Title: Mus musculus Receptor-interacting serine/threonine-protein kinase 2 (Ripk2) [P58801]

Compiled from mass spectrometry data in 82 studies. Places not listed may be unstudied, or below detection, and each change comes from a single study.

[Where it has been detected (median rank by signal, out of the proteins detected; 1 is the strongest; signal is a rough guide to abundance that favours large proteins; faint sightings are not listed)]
fetal liver HSPCs | no. 1200 of 3800 (1 study)
B16-F10 cells | no. 2000 of 7400 (1 study)
lymph node T cells | no. 2200 of 7000 (1 study)
CLU177 cells | no. 1800 of 4100 (1 study)
anterior presomitic mesoderm | no. 2800 of 7800 (1 study)
pericytes | no. 2300 of 5000 (1 study)
somites | no. 3000 of 7800 (1 study)
posterior presomitic mesoderm | no. 3000 of 7800 (1 study)
primary myoblasts | no. 2700 of 6000 (1 study)
fibroblasts | no. 3200 of 7900 (1 study)
spermatocytes | no. 3100 of 7000 (1 study)
C2C12 cells | no. 3000 of 6100 (2 studies, 2800 to 3200)
Th17 cells | no. 3000 of 6000 (1 study)
immortalized bone marrow-derived macrophages | no. 2800 of 5100 (1 study)
embryonic fibroblasts | no. 3500 of 7700 (7 studies, 2100 to 4900)
muscle stem cells | no. 3400 of 6900 (1 study)
tenocytes | no. 3200 of 6200 (1 study)
lung fibroblasts | no. 3500 of 7100 (1 study)
cultured microglia | no. 3500 of 7000 (1 study)
Th2 cells | no. 3700 of 7200 (2 studies, 3600 to 3900)
MH22a cells | no. 3500 of 6300 (1 study)
B cells | no. 3700 of 6800 (2 studies)
peritoneal exudate cells | no. 3100 of 4700 (1 study)
bone marrow-derived macrophages | no. 3800 of 7000 (4 studies, 2400 to 4300)
mini-oocytes | no. 3600 of 6000 (1 study)
calvarial osteoblasts | no. 3200 of 4800 (1 study)
lung tumor | no. 3500 of 5500 (1 study)
mast cells | no. 3900 of 6600 (1 study)
spinal cord macrophages | no. 4400 of 8400 (1 study)
CD8+ T cells | no. 4300 of 7700 (3 studies, 3600 to 4800)
pancreatic islets | no. 4600 of 8500 (2 studies, 4100 to 5000)
cytotoxic T cells | no. 4000 of 6600 (1 study)
peritoneal macrophages | no. 4100 of 6800 (1 study)
hepatoma cells | no. 4700 of 8600 (1 study)
lung | no. 4800 of 8800 (2 studies, 4700 to 4800)
podocytes | no. 4400 of 7400 (1 study)
subcutaneous adipose tissue | no. 4800 of 8700 (1 study)
visceral adipose tissue | no. 4800 of 8700 (1 study)
microglia | no. 4300 of 6600 (6 studies, 2500 to 6500)
ML-1 cells | no. 4400 of 7000 (1 study)
testis | no. 4800 of 8300 (2 studies, 4000 to 5500)
glomeruli | no. 5300 of 9700 (1 study)
E0771 cells | no. 4200 of 6000 (1 study)
CD4+ T cells | no. 4600 of 7100 (1 study)
liver | no. 4400 of 6300 (2 studies, 3700 to 5200)
Hepa 1-6 cells | no. 5100 of 7800 (1 study)
spleen | no. 4900 of 7100 (2 studies, 4200 to 5700)
T cells | no. 5100 of 7400 (1 study)
colon epithelial cells | no. 5400 of 7700 (1 study)
MIN6 cells | no. 5600 of 8300 (1 study)
IMG microglial cells | no. 5700 of 8300 (1 study)

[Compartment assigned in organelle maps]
cytoplasm | liver

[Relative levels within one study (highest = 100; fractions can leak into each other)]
cultured microglia 100, microglia 41, BV-2 cells 21

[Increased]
LPS (10 ng/ml, 24 h) vs untreated [bone marrow-derived macrophages differentiated in vitro with M-CSF from C57BL/6J mice]: 1.7x (n=4)
LPS (24 h) vs untreated, in wild type cells [immortalized adult-derived mouse microglial (IMG) cells]: 1.9x (n=3)
LPS (24 h) vs untreated, in Kdm5b knockout cells [immortalized adult-derived mouse microglial (IMG) cells]: 1.9x (n=3)
Pam3CSK4 priming then transfected Kdo2-lipid A vs untreated [immortalized bone-marrow-derived macrophages from mice]: 3.1x (n=3)
Pam3CSK4 priming then transfected lipid IVa vs untreated [immortalized bone-marrow-derived macrophages from mice]: 6.4x (n=3)
wild-type Citrobacter rodentium infection vs uninfected [intestinal epithelial cells isolated from the colon of mice]: 1.6x (n=2)
32 °C vs 37 °C, both in 350 mOsm/l medium [quiescent primary lung fibroblasts from mice, grown to confluence in culture]: 1.4x (n=2)
Neisseria OMVs (50 µg/mL, 24 h) vs PBS [mouse macrophages in culture]: 2.2x (n=3)
LPS (100 ng/ml, 24 h) vs untrained [macrophages differentiated in culture from mouse Hoxb8 progenitors with M-CSF]: 2.2x (n=4)
poly(I:C) (10 µg/ml, 24 h) vs untrained [macrophages differentiated in culture from mouse Hoxb8 progenitors with M-CSF]: 2.8x (n=4)
IL-4 and IL-33 vs untreated [cultured primary mouse mast cells]: 1.7x (n=4)
IgE, IL-4 and IL-33 vs untreated [cultured primary mouse mast cells]: 1.6x (n=4)
4F mini-oocytes (day 21) vs in vivo fully grown oocytes [oocyte-like cells (mini-oocytes) induced in culture from mouse embryonic stem cells vs fully grown oocytes collected from ovaries of mice]: 2x (n=3)
CpG vs mock [MutuDC dendritic cell line from mouse]: 3.1x (n=3)

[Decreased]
LPS + IL-4 stimulation vs naive [primary B cells from mouse lymph nodes, activated in culture]: 2.9x (n=3)
activated vs naive [primary B cells from mouse lymph nodes]: 2.5x (n=3)
anti-CD40 + IL-4 (40 h) vs naive [B cells purified from lymph nodes of adult C57BL/6 mice]: 3.3x (n=3)
anti-IgM (40 h) vs naive [B cells purified from lymph nodes of adult C57BL/6 mice]: 1.9x (n=3)
anti-IgM + anti-CD40 (40 h) vs naive [B cells purified from lymph nodes of adult C57BL/6 mice]: 1.7x (n=3)
anti-IgM + anti-CD40 + IL-4 (40 h) vs naive [B cells purified from lymph nodes of adult C57BL/6 mice]: 1.9x (n=3)
anti-IgM + IL-4 (40 h) vs naive [B cells purified from lymph nodes of adult C57BL/6 mice]: 2.3x (n=3)
Usp30 knockout vs wild type, IL-2 maintained [in vitro activated cytotoxic T lymphocytes from mouse, maintained in IL-2]: 1.5x (n=4)
Usp30 knockout vs wild type, both restimulated with anti-CD3 for 4.5 h plus cycloheximide [in vitro activated cytotoxic T lymphocytes from mouse, maintained in IL-2]: 1.6x (n=4)
CYLD-deficient vs wild-type, day 4 of reprogramming [mouse embryonic fibroblasts and early iPSC colonies during reprogramming with Yamanaka factors]: 1.7x (n=3)
wild-type LSD1 rescue vs Lsd1 knockout [mouse CCE embryonic stem cells]: 1.3x (n=4)
cold (5 °C) vs thermoneutral (30 °C), 3 weeks [subcutaneous white adipose tissue of male C57BL/6J mice]: 1.6x (n=5)

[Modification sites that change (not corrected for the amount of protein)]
S178 phosphorylation (P58801): TNF vs untreated, both insulin-stimulated [mouse 3T3-L1 adipocytes differentiated in culture]: 11x higher (n=4)
S178 phosphorylation (P58801): TNF vs untreated, both unstimulated [mouse 3T3-L1 adipocytes differentiated in culture]: 13x higher (n=4)
S178 phosphorylation (P58801): 1-NM-PP1 vs DMSO pretreatment, both with 4OHT induction [Erk1-knockout, Erk2-null mouse embryonic stem cells expressing analogue-sensitive Erk2 Q103A and inducible cRAF-ErT2]: 1.9x lower (n=3)
S356 phosphorylation (P58801): TNF vs untreated, both insulin-stimulated [mouse 3T3-L1 adipocytes differentiated in culture]: 7x higher (n=4)
S356 phosphorylation (P58801): 72 h of epiblast-like cell induction vs untreated [mouse embryonic stem cells (E14TG2a) differentiated towards epiblast-like cells]: 4.2x lower (n=4)
S362 phosphorylation (P58801): chronic insulin vs untreated, both insulin-stimulated [mouse 3T3-L1 adipocytes differentiated in culture]: 2.5x higher (n=4)
S362 phosphorylation (P58801): TNF vs untreated, both insulin-stimulated [mouse 3T3-L1 adipocytes differentiated in culture]: 5.7x higher (n=4)
S362 phosphorylation (P58801): TNF vs untreated, both unstimulated [mouse 3T3-L1 adipocytes differentiated in culture]: 3.6x higher (n=4)
S364 phosphorylation (P58801): TNF vs untreated, both insulin-stimulated [mouse 3T3-L1 adipocytes differentiated in culture]: 8.4x higher (n=4)
S364 phosphorylation (P58801): TNF vs untreated, both unstimulated [mouse 3T3-L1 adipocytes differentiated in culture]: 7x higher (n=4)
S364 phosphorylation (P58801): ruxolitinib and EPO vs EPO alone, wild-type JAK2 [mouse Ba/F3 pro-B cells expressing JAK2]: 2.1x lower (n=4)
S364 phosphorylation (P58801): 72 h of epiblast-like cell induction vs untreated [mouse embryonic stem cells (E14TG2a) differentiated towards epiblast-like cells]: 3.6x lower (n=4)
S381 phosphorylation (P58801): TNF vs untreated, both insulin-stimulated [mouse 3T3-L1 adipocytes differentiated in culture]: 16x higher (n=4)
S411 phosphorylation (P58801): insulin (100 nM, 10 min) vs no insulin, in TNF-treated cells [mouse 3T3-L1 adipocytes differentiated in culture]: 2x lower (n=4)
S411 phosphorylation (P58801): TNF vs untreated, both unstimulated [mouse 3T3-L1 adipocytes differentiated in culture]: 19x higher (n=4)
S411 phosphorylation (P58801): 450 mOsm/l medium vs 350 mOsm/l control, both at 37 °C [quiescent primary lung fibroblasts from mice, grown to confluence in culture]: 1.8x higher (n=2)
S412 phosphorylation (P58801): TNF vs untreated, both insulin-stimulated [mouse 3T3-L1 adipocytes differentiated in culture]: 6.2x higher (n=4)
S412 phosphorylation (P58801): TNF vs untreated, both unstimulated [mouse 3T3-L1 adipocytes differentiated in culture]: 5.9x higher (n=4)
S412 phosphorylation (P58801): 4OHT induction of cRAF-ErT2 (2 h) vs non-induced, both with DMSO [Erk1-knockout, Erk2-null mouse embryonic stem cells expressing analogue-sensitive Erk2 Q103A and inducible cRAF-ErT2]: 1.5x lower (n=3)
S412 phosphorylation (P58801): 1-NM-PP1 vs DMSO pretreatment, both with 4OHT induction [Erk1-knockout, Erk2-null mouse embryonic stem cells expressing analogue-sensitive Erk2 Q103A and inducible cRAF-ErT2]: 2.8x lower (n=3)